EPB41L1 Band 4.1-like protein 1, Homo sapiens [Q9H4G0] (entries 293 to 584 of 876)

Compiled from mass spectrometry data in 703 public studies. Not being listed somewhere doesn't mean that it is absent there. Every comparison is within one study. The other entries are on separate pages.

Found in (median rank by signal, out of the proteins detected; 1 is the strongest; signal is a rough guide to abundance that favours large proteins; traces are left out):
OVSAHO cells [#2500 of 5000 (1 study)]
alveolar type 2 epithelial cells [#1800 of 2600 (1 study)]
skin organoid epidermis [#3000 of 7100 (1 study)]
DU145 cells [#2800 of 6200 (2 studies, 1500 to 4100)]
SK-N-BE(2) cells (Homo sapiens with Human alphaherpesvirus 3) [#2600 of 5600 (1 study)]
Hs 578T cells [#2700 of 5600 (2 studies, 2600 to 2800)]
LX-2 cells [#3000 of 7300 (2 studies, 2800 to 3300)]
skeletal muscle myotubes [#2100 of 3600 (1 study)]
HK-2 cells (Homo sapiens with Severe acute respiratory syndrome coronavirus 2) [#2400 of 4300 (1 study)]
cardiac endothelial cells [#3300 of 8400 (1 study)]
transplanted colon organoids [#2500 of 4700 (1 study)]
JSQ-3 cells [#2100 of 3300 (1 study)]
NALM-6 cells [#3300 of 8100 (1 study)]
aortic valve [#2300 of 3800 (1 study)]
skin tumor [#3000 of 6500 (1 study)]
telencephalic organoids [#2800 of 5900 (1 study)]
VCaP cells [#3100 of 7100 (1 study)]
prostate cancer cells [#3400 of 8400 (2 studies, 2900 to 3800)]
HFFF-TERT fibroblasts (Homo sapiens with human cytomegalovirus) [#3200 of 7300 (1 study)]
renal proximal tubular epithelial cells (Homo sapiens with BK polyomavirus) [#3300 of 7500 (1 study)]
renal proximal tubular epithelial cells [#3300 of 7500 (1 study)]
K029A cells [#3000 of 6300 (1 study)]
right atrial appendage [#2400 of 3900 (1 study)]
NCI-H929 cells [#3500 of 8500 (1 study)]
VL-17A cells [#3000 of 6100 (1 study)]
Mast97 cells [#3600 of 8700 (1 study)]
hepatocyte-like cells [#2200 of 3300 (1 study)]
LNCaP cells [#3100 of 6400 (4 studies, 2100 to 3600)]
olfactory mucosa [#2200 of 3300 (1 study)]
SUM159PT cells [#3300 of 7200 (1 study)]
kidney organoids [#2400 of 3800 (2 studies, 1900 to 2900)]
HepG2 cells [#3400 of 7500 (12 studies, middle half 2800 to 4200)]
MCF10A cells [#3300 of 6800 (4 studies, 2600 to 4700)]
liver [#2900 of 5300 (7 studies, 2000 to 4800)]
liver endothelial cells [#3600 of 8400 (1 study)]
RKO cells [#3200 of 6500 (4 studies, 2800 to 4600)]
spleen [#2300 of 3200 (1 study)]
SH-SY5Y cells [#3500 of 7500 (11 studies, middle half 3200 to 3800)]
C-28/I2 cells [#2500 of 3800 (1 study)]
naive pluripotent stem cells [#2600 of 4300 (1 study)]
SW620 cells [#3500 of 7300 (2 studies, 2200 to 4800)]
HepAD38 cells [#2700 of 4400 (1 study)]
occipital artery [#2600 of 4200 (1 study)]
hTERT RPE-1 cells [#3600 of 7800 (2 studies, 3500 to 3800)]
Huh7 cells [#3800 of 8500 (4 studies, 1600 to 6100)]
RCC4 cells [#3300 of 6300 (1 study)]
cholangiocytes [#3600 of 7500 (1 study)]
BT-474 cells [#3600 of 7300 (2 studies, 2200 to 4900)]
COR-L24 cells [#3800 of 8500 (1 study)]
22Rv1 cells [#3200 of 5900 (2 studies, 1900 to 4500)]
IGROV1 cells [#3000 of 5200 (1 study)]
bile duct [#2800 of 4600 (1 study)]
HUVEC [#3900 of 8500 (3 studies, 3200 to 4300)]
double-positive cells [#3200 of 5800 (1 study)]
MAST109 cells [#3900 of 8700 (1 study)]
tonsil [#3000 of 5000 (1 study)]
KBM-7 cells [#3700 of 7500 (1 study)]
testis [#3200 of 5700 (1 study)]
DKFZ-BT40 cells [#3200 of 5600 (1 study)]
placenta barrier model [#3600 of 7000 (1 study)]
NCI-H1975 cells [#3200 of 5500 (2 studies, 1200 to 5200)]
SK-N-BE(2) cells [#3500 of 6600 (2 studies, 2300 to 4700)]
glioma stem cells [#3700 of 7000 (1 study)]
fibroblasts [#3700 of 7000 (2 studies, 2700 to 4800)]
U2OS cells [#4000 of 8000 (5 studies, 3500 to 5400)]
myotubes [#3100 of 4800 (1 study)]
bladder cancer cell lines [#3100 of 4900 (1 study)]
embryonic stem cells [#4300 of 9300 (2 studies, 3600 to 5100)]
aortic endothelial cells [#3500 of 6100 (2 studies, 2500 to 4600)]
melanoma [#3900 of 7300 (1 study)]
CaOV3 cells [#3300 of 5000 (1 study)]
LS174T cells [#3200 of 4700 (2 studies, 2200 to 4100)]
fibroblasts (Homo sapiens with human cytomegalovirus) [#3800 of 6600 (1 study)]
iPSC-derived cardioids [#3100 of 4600 (1 study)]
urothelial cells (Homo sapiens with BK polyomavirus) [#4000 of 7500 (1 study)]
stem cell-derived islets [#3200 of 4700 (1 study)]
SNU-387 cells [#3700 of 6300 (2 studies, 2800 to 4600)]
A549 cells (Homo sapiens with Simian adenovirus Y25 with Severe acute respiratory syndrome coronavirus 2) [#3700 of 6400 (1 study)]
left ventricle [#3500 of 5600 (2 studies, 3100 to 4000)]
cervical squamous cell carcinoma cells [#3800 of 6300 (1 study)]
Jurkat cells [#4400 of 8400 (3 studies, 3800 to 5200)]
ovarian clear cell carcinoma cells [#3700 of 6100 (1 study)]
gingival fibroblasts (Homo sapiens with Human alphaherpesvirus 1) [#3400 of 5200 (1 study)]
interventricular septum [#3500 of 5400 (1 study)]
jejunal enteroids [#3900 of 6700 (1 study)]
KURAMOCHI cells [#3400 of 5100 (1 study)]
NIH:OVCAR-3 cells [#3400 of 4900 (1 study)]
DKFZ-BT66 cells [#3700 of 5700 (1 study)]
HEK293 cells [#4300 of 7700 (6 studies, 1800 to 5600)]
induced pluripotent stem cells [#4100 of 7100 (5 studies, 670 to 5100)]
urothelial cells [#4200 of 7500 (1 study)]
myocardium [#3800 of 6000 (1 study)]
hepatic stellate cells [#4000 of 6400 (1 study)]
giant cell tumor of bone cells [#4200 of 7000 (1 study)]
HFFF2 cells [#4100 of 6700 (1 study)]
RPMI-8226 cells [#4000 of 6200 (2 studies, 2900 to 5000)]
HAP1 cells [#4500 of 7900 (4 studies, 3300 to 6400)]
foreskin fibroblasts [#4300 of 7200 (1 study)]
stem cell-derived cerebral organoids [#3800 of 5600 (1 study)]
K562 cells [#4500 of 7700 (5 studies, 1100 to 5300)]
Merkel cell carcinoma xenograft tumor (Homo sapiens with Mus musculus) [#5300 of 11000 (1 study)]
DAOY cells [#4300 of 7000 (1 study)]
HT-1080 cells [#4800 of 8500 (2 studies, 4700 to 4900)]
OVCAR-3 cells [#4900 of 8700 (2 studies, 4700 to 5000)]
lung endothelial cells [#4800 of 8500 (1 study)]
cultured breast cell line [#4400 of 6900 (1 study)]
HEK293T cells [#4600 of 7600 (5 studies, 2800 to 5700)]
SNU-423 cells [#4300 of 6600 (1 study)]
embryoid bodies [#4500 of 7200 (1 study)]
bone marrow mesenchymal stem cells [#4500 of 7100 (1 study)]
OVCAR-8 cells [#4400 of 6600 (1 study)]
brain endothelial cells [#5000 of 8500 (1 study)]
neural stem cells [#5000 of 8400 (2 studies, 3200 to 6800)]
fibroblasts (Homo sapiens with Murine respirovirus) [#4800 of 7300 (1 study)]
QBI-293 cells [#4700 of 7000 (1 study)]
LP-1 cells [#5200 of 8100 (1 study)]
kidney endothelial cells [#5300 of 8500 (1 study)]
lentoid bodies [#5900 of 8700 (1 study)]

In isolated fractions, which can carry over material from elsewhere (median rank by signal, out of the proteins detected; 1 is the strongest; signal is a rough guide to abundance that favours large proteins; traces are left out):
angular gyrus, sarkosyl-insoluble fraction [#55 of 7500 (1 study)]
brain, sarkosyl-insoluble fraction [#34 of 2500 (1 study)]
cerebral cortex, synaptoneurosomes [#83 of 5400 (1 study)]
frontal cortex, sarkosyl-insoluble fraction [#88 of 2100 (1 study)]
cerebral cortex, insoluble fraction [#69 of 1200 (1 study)]
caudate nucleus, extracellular vesicles [#66 of 840 (1 study)]
A549 cells, early endosomes (Homo sapiens with Influenza A virus) [#210 of 7400 (1 study)]
cerebral cortex, sarkosyl-insoluble fraction [#120 of 1800 (1 study)]
prefrontal cortex, extracellular vesicles [#100 of 820 (1 study)]
spinal cord, synaptoneurosomes [#260 of 5500 (1 study)]
ARPE-19 cells, early endosomes [#200 of 2600 (1 study)]
hippocampus, extracellular vesicles [#120 of 870 (1 study)]
A549 cells, late endosomes (Homo sapiens with Influenza A virus) [#340 of 7200 (1 study)]
angular gyrus, Sarkosyl-soluble fraction [#260 of 4000 (1 study)]
substantia nigra pars compacta, neuromelanin granules [#150 of 1200 (1 study)]
cerebral cortex, microvessels [#350 of 6100 (1 study)]
parietal cortex, extracellular matrix [#120 of 590 (1 study)]
frontal cortex, extracellular matrix [#150 of 900 (1 study)]
cerebral cortex, synaptosomes [#170 of 840 (1 study)]
brain white matter, myelin [#390 of 4600 (1 study)]
hippocampus, lysis buffer extract [#390 of 4300 (1 study)]
SK-BR-3 cells, membranes [#300 of 2500 (1 study)]
Caco-2 cells, membranes [#310 of 2600 (1 study)]
subventricular zone, extracellular matrix [#180 of 700 (1 study)]
RT4 cells, amyloid fraction [#280 of 1300 (1 study)]
hippocampus, RIPA buffer extract [#550 of 4200 (1 study)]
retina, lysis buffer extract [#580 of 4400 (1 study)]
ARPE-19 cells, late endosomes [#450 of 2400 (1 study)]
brain, extracellular matrix [#330 of 1200 (1 study)]
BxPC-3 cells, culture medium [#480 of 2600 (1 study)]
HCT116 cells, membranes [#590 of 3800 (1 study)]
fetal cortex cerebroids, insoluble extracellular matrix fraction [#480 of 2500 (1 study)]
middle frontal gyrus, membranes [#400 of 1700 (1 study)]
retinal pigment epithelium, mitochondria-enriched fraction [#630 of 4100 (1 study)]
white matter, extracellular vesicles [#600 of 3500 (1 study)]
brain microvessels, microvessels [#460 of 1600 (1 study)]
retina, RIPA buffer extract [#800 of 4600 (1 study)]
plasma cells, cell surface [#710 of 3500 (1 study)]
glioblastoma cells, mitochondria-associated membranes [#1100 of 7500 (1 study)]
iPSC-derived motor neurons, synaptosomes [#850 of 3300 (1 study)]
NBL-S cells, plasma membrane [#1000 of 4800 (1 study)]
SH-SY5Y cells, mitochondria [#850 of 3000 (1 study)]
neuroblastoma xenograft, plasma membrane [#1000 of 4300 (1 study)]
iPSC-derived astrocytes, extracellular vesicles [#970 of 3600 (1 study)]
pancreatic cancer cell lines, cell surface [#970 of 3600 (1 study)]
nasal epithelial cells, mucus [#1200 of 4000 (1 study)]
SK-N-BE(2)-C cells, plasma membrane [#1300 of 4900 (1 study)]
LS1034 cells, culture medium [#1600 of 5700 (1 study)]
LAPC-4 cells, extracellular vesicles [#1600 of 5600 (1 study)]

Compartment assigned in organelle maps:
plasma membrane (UniProt gives cytoplasm and cytoskeleton) [U2OS cells, liver]
plasma membrane [HEK293 cells, SGBS preadipocytes, iNeurons]
mitochondrion (UniProt gives cytoplasm and cytoskeleton) [NCI-H2009 cells, NCI-H727 cells]

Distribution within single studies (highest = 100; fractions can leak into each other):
stomach cancer cell lines 100, large intestine cancer cell lines 99, biliary tract cancer cell lines 98, esophagus cancer cell lines 93, down to haematopoietic and lymphoid cancer cell lines 21
ABC-1 cells 100, PC-3 cells 15
HCC1937 cells 100, SK-BR-3 cells 88, HCC70 cells 85, HCC1954 cells 62, down to BT-549 cells 26
HCC1937 cells 100, MDA-MB-468 cells 77, SUM185PE cells 69, HCC1599 cells 34, down to BT-549 cells 5
SCC61 cells 100, JSQ-3 cells 15, SQ20B cells 5
cortical neurons 100, induced pluripotent stem cells 14, neural progenitor cells 13
HT-29 cells 100, RKO cells 24, induced pluripotent stem cells 16
foreskin fibroblasts 100, embryoid bodies 82, embryonic stem cells 54
foreskin fibroblasts 100, embryoid bodies 79, embryonic stem cells 56
Caki-2 cells 100, A-498 cells 72, ACHN cells 3
BT-20 cells 100, HCC1937 cells 51, MDA-MB-415 cells 49, T47D cells 12, down to MCF7 cells 4
G-361 cells 100, A375 cells 87, SK-MEL-3 cells 77, RPMI-7951 cells 71, down to SK-MEL-1 cells 47
KYSE-270 cells 100, SU.86.86 cells 56, TT cells 53, COR-L24 cells 35
spinal cord 100, cerebellar white matter 74, subplate 62, striatum 45, down to cerebral cortex 22
SK-BR-3 cells membranes 100, Caco-2 cells membranes 93, PNT2 cells membranes 6
CAL-33 cells 100, SK-N-AS cells 9, HEK293T cells 5, Jurkat cells 3
adipocytes 100, white adipose tissue 99, stromal vascular fraction 47
HuH-1 cells 100, SNU-182 cells 41, HepG2 cells 25, PLC/PRF/5 cells 20, down to HLF cells 1
MCF7 cells 100, A431 cells 93, NCI-H2030 cells 30, NCI-H1975 cells 26, down to BLM cells 9
HPAC cells 100, AsPC-1 cells 99, SW1990 cells 72, Panc 10.05 cells 13, down to MIA PaCa-2 cells 1
A549 cells 100, GAMG cells 51, LNCaP cells 24, K562 cells 19, down to U2OS cells 8
HuH-1 cells 100, SNU-182 cells 41, HepG2 cells 25, PH5CM-LTb1 cells 20, down to HLF cells 1
NCI-H1437 cells culture medium 100, NCI-H1975 cells culture medium 47, NCI-H23 cells culture medium 16
GIN8 cells membranes 100, GIN31 cells membranes 82, GIN28 cells membranes 44
SK-OV-3 cells 100, OVSAHO cells 62, IGROV1 cells 40, NIH:OVCAR-3 cells 38, down to KURAMOCHI cells 32

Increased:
human A431 epidermoid carcinoma cells; gefitinib (48 h) vs untreated, both with control siRNA: 1.5-fold (n=3)
human A549 lung carcinoma cells (lysate); actinomycin D + nutlin-3a vs untreated: 1.5-fold (n=3)
human A549 lung adenocarcinoma cells; bleomycin (60 ug/mL, 72 h) vs DMSO control: 1.5-fold (n=5)
human A549-ACE2 cells; SARS-CoV-2 infection (24 h) vs mock: 1.8-fold (n=4)
human ASC/TERT1 adipose-derived mesenchymal stem cells carrying an empty vector; osteogenic induction for 14 days vs growth medium (day 0), mock control cells: 1.8-fold (n=3)
human bone marrow-derived mesenchymal stromal cells expanded in culture; adipogenic differentiation (14 days) vs undifferentiated: 1.9-fold (n=5)
human Calu-3 cells; SARS-CoV-2 infection (24 h) vs mock: 1.3-fold (n=3)
human cerebral organoids derived from stem cells; day 70 vs day 0 of differentiation: 2.2-fold (n=4)
human cerebral organoids derived from stem cells; day 120 vs day 0 of differentiation: 2.5-fold (n=4)
differentiated epithelial cells of human colon organoids grown in vitro vs stem cells of human colon organoids grown in vitro; differentiated cells vs stem cells: 1.7-fold (n=3)
cortical neurons differentiated from human induced pluripotent stem cells vs neural progenitor cells differentiated from human induced pluripotent stem cells; neurons vs neural progenitor cells: 7.1-fold (n=6)
10-week cortical organoids differentiated from human induced pluripotent stem cells vs human induced pluripotent stem cells (UCLiOO017-A-1 line); cortical organoids (IDMA medium) vs undifferentiated iPSCs: 450-fold (n=3)
10-week cortical organoids differentiated from human induced pluripotent stem cells vs human induced pluripotent stem cells (UCLiOO017-A-1 line); cortical organoids (BrainPhys medium) vs undifferentiated iPSCs: 270-fold (n=3)
human neural stem cells differentiated in culture for 14 days vs human neural stem cells in culture; 14 days of differentiation (PBS) vs undifferentiated: 3.8-fold (n=3)
adipocytes differentiated in culture from stromal vascular fraction cells of human subcutaneous adipose tissue; rosiglitazone vs solvent control: 1.9-fold (n=7)
embryoid bodies differentiated from human hi12 iPSCs vs human hi12 induced pluripotent stem cells; embryoid bodies vs iPSCs: 3.2-fold (n=3)
embryoid bodies differentiated from human H9 embryonic stem cells vs human H9 embryonic stem cells; embryoid body differentiation vs undifferentiated stem cells: 1.5-fold (n=3)
embryoid bodies differentiated from human HS980 embryonic stem cells vs human HS980 embryonic stem cells; embryoid body differentiation vs undifferentiated stem cells: 1.4-fold (n=3)
hepatic progenitor cells (day 9 of differentiation) derived from human embryonic stem cells; HNF4A DNA-binding domain deletion vs wild type, at day 9: 14-fold (n=4)
hepatic progenitor cells (day 9 of differentiation) derived from human embryonic stem cells; HNF4A SUMO consensus motif mutant (K365R, D367A) vs wild type, at day 9: 4.4-fold (n=4)
immature hepatocytes (day 16 of differentiation) derived from human embryonic stem cells; HNF4A DNA-binding domain deletion vs wild type, at day 16: 3.4-fold (n=4)
human HT29 colorectal cancer cells; PHD2 and GSTP1 double knockout vs control: 1.9-fold (n=3)
NP-40-insoluble fraction of human IMR90 lung fibroblasts; replicative senescent vs proliferative: 1.7-fold (n=4)
NP-40-insoluble fraction of human IMR90 lung fibroblasts; replicative senescent vs proliferative, both ATP-supplemented: 1.7-fold (n=4)
NP-40-soluble fraction of human IMR90 lung fibroblasts; replicative senescent vs proliferative: 1.6-fold (n=4)
NP-40-soluble fraction of human IMR90 lung fibroblasts; replicative senescent vs proliferative, both ATP-supplemented: 1.7-fold (n=4)
total lysate of human IMR90 lung fibroblasts; replicative senescent vs proliferative: 1.9-fold (n=4)
human IMR90 lung fibroblasts; replicative senescence vs proliferative cells: 1.6-fold (n=4)
induced hepatocytes differentiated from human iPSCs in culture vs human induced pluripotent stem cells; induced hepatocytes vs iPSCs, both control: 6.8-fold (n=5)
human hiPSC-derived Ngn2-induced neurons vs human hiPSCs; Ngn2-induced neurons (18 days) vs hiPSCs: 57-fold (n=2)
H9 human embryonic stem cells differentiating into induced neurons by NGN2 induction; day 4 vs day 0 of neuronal differentiation: 1.6-fold (n=2)
H9 human embryonic stem cells differentiating into induced neurons by NGN2 induction; day 6 vs day 0 of neuronal differentiation: 1.9-fold (n=2)
H9 human embryonic stem cells differentiating into induced neurons by NGN2 induction; day 8 vs day 0 of neuronal differentiation: 2.5-fold (n=2)
H9 human embryonic stem cells differentiating into induced neurons by NGN2 induction; day 10 vs day 0 of neuronal differentiation: 3.2-fold (n=2)
H9 human embryonic stem cells differentiating into induced neurons by NGN2 induction; day 12 vs day 0 of neuronal differentiation: 3.4-fold (n=2)
human iPSC-derived NGN2-induced glial-free excitatory neurons (igNeurons) differentiated from iPSCs; day 15 vs day 9 of differentiation: 2.6-fold (n=3)
human iPSC-derived cells carrying doxycycline-inducible NGN2, cultured feeder-free; day 7 of neuronal induction vs undifferentiated iPSCs: 6.3-fold (n=3)
human iPSC-derived cells carrying doxycycline-inducible NGN2, cultured feeder-free; day 14 of neuronal induction vs undifferentiated iPSCs: 31-fold (n=3)
human iPSC-derived cardiomyocytes; day 60 vs day 5 of maturation, cTnC D65A mutant: 2.5-fold (n=3)
human induced pluripotent stem cells differentiated into keratinocytes in culture; day 17 of differentiation vs day 0: 11-fold (n=5)
human KOLF2.1J iPSCs differentiated into neurons in culture; day 10 of neuronal differentiation vs undifferentiated iPSCs: 4.1-fold (n=5)
human KOLF2.1J iPSCs differentiated into neurons in culture; day 14 of neuronal differentiation vs undifferentiated iPSCs: 11-fold (n=5)
human KOLF2.1J iPSCs differentiated into neurons in culture; day 21 of neuronal differentiation vs undifferentiated iPSCs: 22-fold (n=5)
human KOLF2.1J iPSCs differentiated into neurons in culture; day 28 of neuronal differentiation vs undifferentiated iPSCs: 31-fold (n=5)
human Ff-I01 iPSCs differentiated into hepatocyte-like cells in 2D culture; day 13 of differentiation vs day 0 iPSCs: 2.3-fold (n=3)
human jejunal enteroids derived from adult stem cells; apical-out suspension culture vs Matrigel culture, both in differentiation medium for 6 days: 3.9-fold (n=4)
human K029A melanoma cells; chronic BRAF-inhibitor resistant vs parental, both DMSO-treated: 3.2-fold (n=3)
immortalized human KM155C25 skeletal muscle satellite cells; differentiation day 1 (24 h) vs proliferating myoblasts (day -1): 1.4-fold (n=3)
immortalized human KM155C25 skeletal muscle satellite cells; differentiation day 2 (48 h) vs proliferating myoblasts (day -1): 1.4-fold (n=3)
immortalized human KM155C25 skeletal muscle satellite cells; differentiation day 3 (72 h) vs proliferating myoblasts (day -1): 1.5-fold (n=3)
immortalized human KM155C25 skeletal muscle satellite cells; differentiation day 4 (96 h) vs proliferating myoblasts (day -1): 1.9-fold (n=3)
human LUHMES cells differentiated towards neurons in culture; day 15 of differentiation vs day 0, wild type: quantified only in WT day 15 (n=3)
human MDA-MB-231 breast cancer cells; palbociclib (7 days) vs DMSO, in serum-containing medium: 1.9-fold (n=2)
human MDA-MB-231 breast cancer cells; palbociclib (7 days) vs DMSO, serum-free medium for the last 24 h: 1.6-fold (n=3)
human MDA-MB-231 breast cancer cells vs human MCF-10A breast epithelial cells; MDA-MB-231 triple-negative breast cancer cells vs non-tumorigenic MCF-10A cells: 2.5-fold (n=9)
human MDA-MB-231 triple-negative breast cancer cells; radioresistant vs parental (radiosensitive): 1.8-fold (n=3)
human iPSC-derived patterned motor neurons; differentiation time point 10 vs time point 1: 14-fold (n=2)
chromatin-enriched fraction of human H9 naive pluripotent stem cells; DNMT3L knockout vs wild type: 1.6-fold (n=3)
human OCI-Ly18 diffuse large B cell lymphoma cells; DOT1L inhibitor plus EZH2 inhibitor vs DMSO: quantified only in Combination (n=4)
human PANC-1 pancreatic cancer cells; RMC-7977 (168 h) vs DMSO: 2.2-fold (n=3)
formalin-fixed paraffin-embedded pancreas tissue from people; pancreatic ductal adenocarcinoma vs normal: 1.9-fold (n=9)
pancreatic cells differentiated in vitro from human embryonic stem cell line HUES8; day 59 duct-like organoids vs day 13 pancreatic progenitors: 4.9-fold (n=3)
human PaTu-8902 pancreatic cancer cells; 500 nM brequinar (7 days) vs DMSO: 2.9-fold (n=3)
human PaTu-8902 pancreatic cancer cells; 5 uM brequinar (7 days) vs DMSO: 3.4-fold (n=3)
human PaTu-8988T pancreatic cancer cells; 5 uM brequinar (24 h) vs DMSO: 1.6-fold (n=3)
human PC-3 prostate cancer cells; long-term zinc treatment vs untreated: 5.7-fold (n=3)
human ReNcell neural stem cells differentiated into neurons; day 3 vs day 0 of neuronal induction, 2D culture: 1.9-fold (n=2)
human ReNcell neural stem cells differentiated into neurons; day 8 vs day 0 of neuronal induction, 2D culture: 2.7-fold (n=2)
human ReNcell neural stem cells differentiated into neurons; day 18 vs day 0 of neuronal induction, 2D culture: 3.1-fold (n=2)
human ReNcell neural stem cells differentiated into neurons; day 8 vs day 0 of neuronal induction, 3D culture: 1.7-fold (n=2)
human ReNcell neural stem cells differentiated into neurons; day 18 vs day 0 of neuronal induction, 3D culture: 2-fold (n=2)
human RPE1 cells arrested in G1 with palbociclib; palbociclib 6 days vs 2 days: 1.5-fold (n=3)
human RPE1 cells arrested in G1 with palbociclib; palbociclib alone (enlarged) vs palbociclib plus Torin1 for 6 days: 1.4-fold (n=3)
human SH-SY5Y neuroblastoma cells; differentiated vs undifferentiated, wild type: 1.7-fold (n=3)
human SH-SY5Y neuroblastoma cells; retinoic acid in 10% FBS for 6 days vs undifferentiated: 1.5-fold (n=3)
human pluripotent stem cells differentiating into cerebral organoids; 1 day vs 0 min of differentiation: 1.5-fold (n=4)
human pluripotent stem cells differentiating into cerebral organoids; 4 days vs 0 min of differentiation: 2.1-fold (n=4)
human pluripotent stem cells differentiating into cerebral organoids; 8 days vs 0 min of differentiation: 1.6-fold (n=4)
human SUM159 breast cancer cells; MZ1-resistant vs parental: 4.2-fold (n=4)
human SW1222 colorectal cancer cells; hypoxia vs normoxia, both at pH 7.4: 2-fold (n=3)
human SW1222 colorectal cancer cells; hypoxia vs normoxia, both at pH 6.4: 2.1-fold (n=3)
syncytiotrophoblasts differentiated in culture from human trophoblast stem cells; BAP1 overexpression vs control, after syncytiotrophoblast differentiation: 1.6-fold (n=3)
intact dorsal forebrain-enriched telencephalic organoids grown from human H9 embryonic stem cells; day 90 vs day 60: 1.7-fold (n=3)
human UM-Chor1 chordoma cells expressing Cas9; TBXT-inhibiting DARPin D4 vs control DARPin E3_5, both with non-targeting sgRNA: 1.6-fold (n=3)
human UM-Chor1 chordoma cells expressing Cas9; TBXT-inhibiting DARPin D4 vs control DARPin E3_5, both with IGFBP3 knockout: 1.6-fold (n=3)
human WI-38 fibroblast cells; aging vs control: 1.8-fold

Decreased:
human 22Rv1 prostate cancer cells vs human RWPE-1 benign prostate epithelial cells; 22Rv1 prostate cancer cells vs benign RWPE-1 cells, both in MEM: 6-fold (n=3)
primary human brain astrocytes cultured from healthy cortical tissue; SARS-CoV-2 infection vs mock: 1.4-fold (n=3)
brain tissue from human donors; c9+FTLD-TDP vs healthy control: 1.9-fold (n=10)
colon mucosa from surgical resections of humans; inflamed Crohn's disease vs non-IBD control: 2.6-fold (n=8)
laser-microdissected epithelial cells from human fallopian tube lesions and high-grade serous carcinoma; STIL vs FOXJ1-negative epithelium: 1.5-fold (n=8)
frontal cortex tissue homogenates from human donors; cerebral amyloid angiopathy vs non-demented controls (Braak 0-3): 1.7-fold (n=5)
human HCC827 lung adenocarcinoma cells; gefitinib-resistant HCC827/GR vs parental HCC827: 1.6-fold (n=3)
human HCT116 colorectal cancer cells; CSC-enriched spheroids in serum-free 3D culture vs adherent parental cells in serum-containing medium: 27-fold (n=3)
human HEK293T cells; MG132 vs DMSO in cysteine-free medium: 2.1-fold (n=4)
human HFF-1 foreskin fibroblasts; HCMV infection (72 h) vs mock, in wild-type cells: 1.6-fold (n=4)
human Hs578T breast cancer cells; CD44 siRNA knockdown vs control: 1.5-fold (n=3)